**Dchs1, Protocadherin-16, Rattus norvegicus [D4ACX8]**

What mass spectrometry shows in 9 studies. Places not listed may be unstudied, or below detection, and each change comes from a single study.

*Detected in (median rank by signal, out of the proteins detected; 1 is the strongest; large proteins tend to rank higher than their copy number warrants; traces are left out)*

neurointermediate lobe of pituitary | no. 1400 of 7400 (2 studies, 1300 to 1500)
cortical neurons | no. 1800 of 4700 (1 study)
heart primordium | no. 3300 of 7200 (1 study)
spinal cord | no. 3400 of 7100 (1 study)
primitive heart tube | no. 3500 of 7100 (1 study)
heart | no. 4200 of 6700 (1 study)

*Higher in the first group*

3D spheroid culture vs 2D monolayer culture [primary cells from DMBA-induced mammary tumours of female Wistar rats, expanded in culture]: 2.3× (n=5)

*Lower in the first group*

angiotumoroid (tumor cells plus microvascular fragments) vs microvascular fragment spheroid [angiotumoroids of primary rat breast tumor cells co-cultured with adipose-derived microvascular fragments in low-attachment culture vs spheroids of rat adipose-derived microvascular fragments grown in low-attachment culture]: 2× (n=4)
bronchopulmonary dysplasia model with vehicle vs sham [lungs of neonatal rats]: quantified only in Sham (n=6)